# Proteome of Pseudomonas putida KT2440 strain HGL0500 on glucose minimal medium without isoprenol (rows 1–251 of 2009)

Strain HGL0500 is one of the Pseudomonas putida KT2440 strains examined in a study of isoprenol tolerance achieved by adaptive laboratory evolution. Isoprenol is a jet-fuel precursor that inhibits growth of the wild type above about 2 g/L. Cells were grown in M9 glucose medium without isoprenol and analysed whole.

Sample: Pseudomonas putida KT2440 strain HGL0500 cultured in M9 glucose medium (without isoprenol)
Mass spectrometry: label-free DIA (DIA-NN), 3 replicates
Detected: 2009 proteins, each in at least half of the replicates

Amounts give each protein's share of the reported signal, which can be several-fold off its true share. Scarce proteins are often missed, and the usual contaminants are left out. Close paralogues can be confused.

| rank | gene name | protein | share (ppm) |
| --- | --- | --- | --- |
| 1 | tufB | Elongation factor Tu-B | 33000 |
| 2 | pedE | Quinoprotein alcohol dehydrogenase PedE | 17000 |
| 3 | aldB-II | Aldehyde dehydrogenase | 11000 |
| 4 | groEL | Chaperonin GroEL | 11000 |
| 5 | acnB | Aconitate hydratase B | 10000 |
| 6 | tsaA | Thioredoxin peroxidase | 9400 |
| 7 | fusA | Elongation factor G 1 | 9200 |
| 8 | atpD | ATP synthase subunit beta | 8700 |
| 9 | aceA | Isocitrate lyase | 8400 |
| 10 | rpoC | DNA-directed RNA polymerase subunit beta' | 8100 |
| 11 | atpA | ATP synthase subunit alpha | 7900 |
| 12 | maeB | NADP-dependent malic enzyme | 7700 |
| 13 | rpsA | 30S ribosomal protein S1 | 7600 |
| 14 | rpoB | DNA-directed RNA polymerase subunit beta | 7500 |
| 15 | fliC | Flagellin | 7200 |
| 16 | aceE | Pyruvate dehydrogenase E1 component | 7000 |
| 17 | idh | Isocitrate dehydrogenase [NADP] | 6300 |
| 18 | sucC | Succinate--CoA ligase [ADP-forming] subunit beta | 6200 |
| 19 | rplA | Large ribosomal subunit protein uL1 | 5800 |
| 20 | rplE | Large ribosomal subunit protein uL5 | 5700 |
| 21 | oprF | Outer membrane porin F | 5400 |
| 22 | sucD | Succinate--CoA ligase [ADP-forming] subunit alpha | 5100 |
| 23 | dnaK | Chaperone protein DnaK | 4900 |
| 24 | tig | Trigger factor | 4800 |
| 25 | pnp | Polyribonucleotide nucleotidyltransferase | 4800 |
| 26 | hupB | DNA-binding protein HU-beta | 4700 |
| 27 | oprD | Basic-amino-acid specific porin OprD | 4600 |
| 28 | rpsD | Small ribosomal subunit protein uS4 | 4500 |
| 29 | edd | Phosphogluconate dehydratase | 4400 |
| 30 | rplB | Large ribosomal subunit protein uL2 | 4400 |
| 31 | rpsB | Small ribosomal subunit protein uS2 | 4400 |
| 32 | rpsG | Small ribosomal subunit protein uS7 | 4300 |
| 33 | arcA | Arginine deiminase | 4000 |
| 34 | tsf | Elongation factor Ts | 4000 |
| 35 | gtsA | Mannose/glucose ABC transporter, glucose-binding periplasmic protein | 3800 |
| 36 | rplF | Large ribosomal subunit protein uL6 | 3800 |
| 37 | rpoA | DNA-directed RNA polymerase subunit alpha | 3700 |
| 38 | carB | Carbamoyl phosphate synthase large chain | 3700 |
| 39 | gap-1 |  | 3500 |
| 40 | oadA |  | 3500 |
| 41 | ppsA | Phosphoenolpyruvate synthase | 3500 |
| 42 | sucA | 2-oxoglutarate dehydrogenase E1 component | 3400 |
| 43 | lpdG | Dihydrolipoyl dehydrogenase | 3400 |
| 44 | gltA | Citrate synthase | 3400 |
| 45 | clpB | Chaperone protein ClpB | 3400 |
| 46 | rpsJ | Small ribosomal subunit protein uS10 | 3200 |
| 47 | arcB | Ornithine carbamoyltransferase, catabolic | 3200 |
| 48 | ilvC | Ketol-acid reductoisomerase (NADP(+)) | 3200 |
| 49 | rne | Ribonuclease E | 3200 |
| 50 | rplD | Large ribosomal subunit protein uL4 | 3200 |
| 51 | argG | Argininosuccinate synthase | 3200 |
| 52 | gap-2 |  | 3200 |
| 53 | purL | Phosphoribosylformylglycinamidine synthase | 3200 |
| 54 | rplJ | Large ribosomal subunit protein uL10 | 3100 |
| 55 | rpsH | Small ribosomal subunit protein uS8 | 3100 |
| 56 | rpsC | Small ribosomal subunit protein uS3 | 3100 |
| 57 | glnA | Glutamine synthetase | 3000 |
| 58 | acsA1 | Acetyl-coenzyme A synthetase 1 | 3000 |
| 59 | sucB | Dihydrolipoyllysine-residue succinyltransferase component of 2-oxoglutarate dehydrogenase complex | 3000 |
| 60 | gltB | Glutamate synthase [NADPH] large chain | 3000 |
| 61 | aspS | Aspartate--tRNA(Asp/Asn) ligase | 3000 |
| 62 | efp | Elongation factor P | 3000 |
| 63 | sodB | Superoxide dismutase [Fe] | 3000 |
| 64 | cysI | Sulphite reductase hemoprotein, beta subunit | 2900 |
| 65 | valS | Valine--tRNA ligase | 2900 |
| 66 | pal | Peptidoglycan-associated lipoprotein | 2900 |
| 67 | rplC | Large ribosomal subunit protein uL3 | 2800 |
| 68 | nrdA | Ribonucleoside-diphosphate reductase | 2800 |
| 69 | aceF | Acetyltransferase component of pyruvate dehydrogenase complex | 2800 |
| 70 | rplO | Large ribosomal subunit protein uL15 | 2700 |
| 71 | zwfA | Glucose-6-phosphate 1-dehydrogenase | 2700 |
| 72 | ilvE | Branched-chain-amino-acid aminotransferase | 2700 |
| 73 | rplP | Large ribosomal subunit protein uL16 | 2700 |
| 74 | cysNC | Sulfate adenylyltransferase subunit 1 | 2700 |
| 75 | htpG | Chaperone protein HtpG | 2700 |
| 76 | PP_4870 | Azurin | 2600 |
| 77 | rplU | Large ribosomal subunit protein bL21 | 2600 |
| 78 | sdhA | Succinate dehydrogenase flavoprotein subunit | 2600 |
| 79 | eno | Enolase | 2600 |
| 80 | spuD | Spermidine/putrescine ABC transporter-periplasmic subunit | 2600 |
| 81 | eda | 2-dehydro-3-deoxy-phosphogluconate aldolase | 2600 |
| 82 | rpsQ | Small ribosomal subunit protein uS17 | 2500 |
| 83 | gdhB | NAD-specific glutamate dehydrogenase | 2500 |
| 84 | rplN | Large ribosomal subunit protein uL14 | 2500 |
| 85 | etfB | Electron transfer flavoprotein subunit beta | 2500 |
| 86 | ptxD | Phosphonate dehydrogenase | 2500 |
| 87 | rpsE | Small ribosomal subunit protein uS5 | 2400 |
| 88 | pykA | Pyruvate kinase | 2400 |
| 89 | rplY | Large ribosomal subunit protein bL25 | 2400 |
| 90 | PP_0897 | Fumarate hydratase class I | 2400 |
| 91 | etfA | Electron transfer flavoprotein subunit alpha | 2400 |
| 92 | infB | Translation initiation factor IF-2 | 2300 |
| 93 | pycA | Biotin carboxylase | 2300 |
| 94 | ndk | Nucleoside diphosphate kinase | 2300 |
| 95 | alaS | Alanine--tRNA ligase | 2300 |
| 96 | tyrB | Aminotransferase | 2200 |
| 97 | rpsI | Small ribosomal subunit protein uS9 | 2200 |
| 98 | serA | D-3-phosphoglycerate dehydrogenase | 2200 |
| 99 | lysS | Lysine--tRNA ligase | 2200 |
| 100 | guaA | GMP synthase [glutamine-hydrolyzing] | 2200 |
| 101 | rpsF | Small ribosomal subunit protein bS6 | 2200 |
| 102 | oprB-I | Carbohydrate-selective porin | 2200 |
| 103 | rplM | Large ribosomal subunit protein uL13 | 2200 |
| 104 | leuS | Leucine--tRNA ligase | 2200 |
| 105 | rplI | Large ribosomal subunit protein bL9 | 2200 |
| 106 | adk | Adenylate kinase | 2200 |
| 107 | gltI | Glutamate / aspartate ABC transporter-periplasmic binding protein | 2100 |
| 108 | nusA | Transcription termination/antitermination protein NusA | 2100 |
| 109 | rplL | Large ribosomal subunit protein bL12 | 2100 |
| 110 | glyA2 | Serine hydroxymethyltransferase 2 | 2100 |
| 111 | dps | DNA-binding stress protein | 2100 |
| 112 | rplX | Large ribosomal subunit protein uL24 | 2000 |
| 113 | fda |  | 2000 |
| 114 | prlC | oligopeptidase A | 2000 |
| 115 | nuoG | NADH-quinone oxidoreductase subunit G | 2000 |
| 116 | PP_1366 | Transcriptional regulator MvaT, P16 subunit | 2000 |
| 117 | proS | Proline--tRNA ligase | 2000 |
| 118 | groES | Co-chaperonin GroES | 2000 |
| 119 | pgl | 6-phosphogluconolactonase | 1900 |
| 120 | pqqC | Pyrroloquinoline-quinone synthase | 1900 |
| 121 | ettA | Energy-dependent translational throttle protein EttA | 1900 |
| 122 | pepA | Probable cytosol aminopeptidase | 1900 |
| 123 | typA | Large ribosomal subunit assembly factor BipA | 1900 |
| 124 | hpf | Ribosome hibernation promoting factor | 1900 |
| 125 | rpsK | Small ribosomal subunit protein uS11 | 1900 |
| 126 | atpG | ATP synthase gamma chain | 1900 |
| 127 | PP_4473 | Aspartate kinase | 1900 |
| 128 | braC |  | 1900 |
| 129 | ftsZ | Cell division protein FtsZ | 1900 |
| 130 | yeaG | Protein kinase | 1900 |
| 131 | tktA | Transketolase | 1900 |
| 132 | PP_3443 | Glyceraldehyde-3-phosphate dehydrogenase | 1800 |
| 133 | rplS | Large ribosomal subunit protein bL19 | 1800 |
| 134 | rho | Transcription termination factor Rho | 1800 |
| 135 | ileS | Isoleucine--tRNA ligase | 1800 |
| 136 | oprE | Outer-membrane porin E | 1800 |
| 137 | ilvD | Dihydroxy-acid dehydratase | 1800 |
| 138 | oprI | Major outer membrane lipoprotein | 1800 |
| 139 | cspA-II | Nucleic acid cold-shock chaperone | 1800 |
| 140 | pedH | Quinoprotein alcohol dehydrogenase PedH | 1700 |
| 141 | rpsS | Small ribosomal subunit protein uS19 | 1700 |
| 142 | argH | Argininosuccinate lyase | 1700 |
| 143 | thrC | Threonine synthase | 1700 |
| 144 | ridA | Aminoacrylate/iminopropionate hydrolase/deaminase | 1700 |
| 145 | gtsD | Mannose/glucose ABC transporter-ATP binding subunit | 1700 |
| 146 | amaC | Aminotransferase | 1700 |
| 147 | purA | Adenylosuccinate synthetase | 1600 |
| 148 | fabG | 3-oxoacyl-[acyl-carrier-protein] reductase | 1600 |
| 149 | atpF | ATP synthase subunit b | 1600 |
| 150 | deaD | ATP-dependent RNA helicase DeaD | 1600 |
| 151 | leuA | 2-isopropylmalate synthase | 1600 |
| 152 | acpP | Acyl carrier protein | 1600 |
| 153 | PP_0985 |  | 1600 |
| 154 | purH | Bifunctional purine biosynthesis protein PurH | 1600 |
| 155 | clpX | ATP-dependent Clp protease ATP-binding subunit ClpX | 1600 |
| 156 | sdhB | Succinate dehydrogenase iron-sulfur subunit | 1600 |
| 157 | glcB | Malate synthase G | 1600 |
| 158 | trpB | Tryptophan synthase beta chain | 1600 |
| 159 | purB | Adenylosuccinate lyase | 1500 |
| 160 | fliY | Periplasmic cystine-binding protein | 1500 |
| 161 | bktB | Beta-ketothiolase BktB | 1500 |
| 162 | nuoC | NADH-quinone oxidoreductase subunit C/D | 1500 |
| 163 | rpsR | Small ribosomal subunit protein bS18 | 1500 |
| 164 | ahpC | Alkyl hydroperoxide reductase C | 1500 |
| 165 | ilvB |  | 1500 |
| 166 | rplK | Large ribosomal subunit protein uL11 | 1500 |
| 167 | secA | Protein translocase subunit SecA | 1500 |
| 168 | PP_0680 | endopeptidase La | 1500 |
| 169 | argS | Arginine--tRNA ligase | 1500 |
| 170 | lon-II | Lon protease | 1500 |
| 171 | accC | Biotin carboxylase | 1400 |
| 172 | gyrA | DNA gyrase subunit A | 1400 |
| 173 | cynT | Carbonic anhydrase | 1400 |
| 174 | guaB | Inosine-5'-monophosphate dehydrogenase | 1400 |
| 175 | capB | Cold shock protein CapB | 1400 |
| 176 | cysK | Cysteine synthase | 1400 |
| 177 | argT | Lysine / arginine / ornithine ABC transporter-periplasmic binding protein | 1400 |
| 178 | pgk | Phosphoglycerate kinase | 1400 |
| 179 | lptB | Lipopolysaccharide export system ATP-binding protein LptB | 1400 |
| 180 | mqo1 | Probable malate:quinone oxidoreductase 1 | 1400 |
| 181 | rplT | Large ribosomal subunit protein bL20 | 1400 |
| 182 | aldB-I | Aldehyde dehydrogenase | 1400 |
| 183 | trx-2 |  | 1400 |
| 184 | glyS | Glycine--tRNA ligase beta subunit | 1400 |
| 185 | thrS | Threonine--tRNA ligase | 1400 |
| 186 | rpsU | Small ribosomal subunit protein bS21 | 1300 |
| 187 | gmd | GDP-mannose 4,6-dehydratase | 1300 |
| 188 | rplR | Large ribosomal subunit protein uL18 | 1300 |
| 189 | ccoP-I | Cbb3-type cytochrome c oxidase subunit | 1300 |
| 190 | rplQ | Large ribosomal subunit protein bL17 | 1300 |
| 191 | rplW | Large ribosomal subunit protein uL23 | 1300 |
| 192 | pheT | Phenylalanine--tRNA ligase beta subunit | 1300 |
| 193 | rpsM | Small ribosomal subunit protein uS13 | 1300 |
| 194 | ccoO-I | Cytochrome c oxidase subunit, cbb3-type | 1300 |
| 195 | gyrB | DNA gyrase subunit B | 1300 |
| 196 | PP_2662 | Porin domain-containing protein | 1300 |
| 197 | ppiB | Peptidyl-prolyl cis-trans isomerase | 1300 |
| 198 | pyrG | CTP synthase | 1200 |
| 199 | pydX | dihydrouracil dehydrogenase (NAD(+)) | 1200 |
| 200 | metG | Methionine--tRNA ligase | 1200 |
| 201 | PP_2673 | Pentapeptide repeat family protein | 1200 |
| 202 | purF | Amidophosphoribosyltransferase | 1200 |
| 203 | tpx | Thiol peroxidase | 1200 |
| 204 | hemN | Coproporphyrinogen-III oxidase | 1200 |
| 205 | aapJ |  | 1200 |
| 206 | prs | Ribose-phosphate pyrophosphokinase | 1200 |
| 207 | pepN | Aminopeptidase N | 1200 |
| 208 | gpmI | 2,3-bisphosphoglycerate-independent phosphoglycerate mutase | 1200 |
| 209 | dnaN | Beta sliding clamp | 1200 |
| 210 | clpA | ATP-dependent serine protease | 1200 |
| 211 | argD | Acetylornithine aminotransferase | 1200 |
| 212 | nuoF | NADH-quinone oxidoreductase subunit F | 1200 |
| 213 | dacA | serine-type D-Ala-D-Ala carboxypeptidase | 1200 |
| 214 | hom | Homoserine dehydrogenase | 1200 |
| 215 | ptsP | phosphoenolpyruvate--protein phosphotransferase | 1200 |
| 216 | fabV | Enoyl-[acyl-carrier-protein] reductase [NADH] | 1200 |
| 217 | PP_1389 | Oxaloacetate decarboxylase | 1100 |
| 218 | tolB | Tol-Pal system protein TolB | 1100 |
| 219 | rpsL | Small ribosomal subunit protein uS12 | 1100 |
| 220 | prc | Tail-specific protease prc | 1100 |
| 221 | ppa | Inorganic pyrophosphatase | 1100 |
| 222 | kguE | Epimerase | 1100 |
| 223 | argC1 | N-acetyl-gamma-glutamyl-phosphate reductase 1 | 1100 |
| 224 | davD | Glutarate-semialdehyde dehydrogenase | 1100 |
| 225 | rpoD | RNA polymerase sigma factor RpoD | 1100 |
| 226 | ribH | 6,7-dimethyl-8-ribityllumazine synthase | 1100 |
| 227 | PP_2928 | Saccharopine dehydrogenase | 1100 |
| 228 | serS | Serine--tRNA ligase | 1100 |
| 229 | rpmB | Large ribosomal subunit protein bL28 | 1100 |
| 230 | PP_0913 | Imelysin-like domain-containing protein | 1100 |
| 231 | accD | Acetyl-coenzyme A carboxylase carboxyl transferase subunit beta | 1100 |
| 232 | pgm | Phosphoglucomutase | 1100 |
| 233 | PP_0763 | Medium-chain-fatty-acid CoA ligase | 1100 |
| 234 | rpsN | Small ribosomal subunit protein uS14 | 1000 |
| 235 | PP_5392 | Beta-propeller fold lactonase family protein | 1000 |
| 236 | vacB |  | 1000 |
| 237 | PP_2187 | Universal stress protein family | 1000 |
| 238 | hfq | RNA-binding protein Hfq | 1000 |
| 239 | fpr |  | 1000 |
| 240 | tufA | Elongation factor Tu-A | 1000 |
| 241 | aspA | Aspartate ammonia-lyase | 1000 |
| 242 | secB | Protein-export protein SecB | 1000 |
| 243 | petC | Ubiquinol--cytochrome c reductase, cytochrome c1 | 1000 |
| 244 | dapA | 4-hydroxy-tetrahydrodipicolinate synthase | 990 |
| 245 | rpsP | Small ribosomal subunit protein bS16 | 980 |
| 246 | tyrS | Tyrosine--tRNA ligase | 970 |
| 247 | PP_2310 | Methyl-accepting chemotaxis transducer | 970 |
| 248 | carA | Carbamoyl phosphate synthase small chain | 970 |
| 249 | secD | Protein translocase subunit SecD | 960 |
| 250 | pyrB | Aspartate carbamoyltransferase catalytic subunit | 950 |
| 251 | purT | Formate-dependent phosphoribosylglycinamide formyltransferase | 950 |

PedE, a quinoprotein alcohol dehydrogenase, is second only to elongation factor Tu in this list. The aldehyde dehydrogenase AldB-II and isocitrate lyase are also prominent, next to ribosomal, chaperone and TCA-cycle proteins.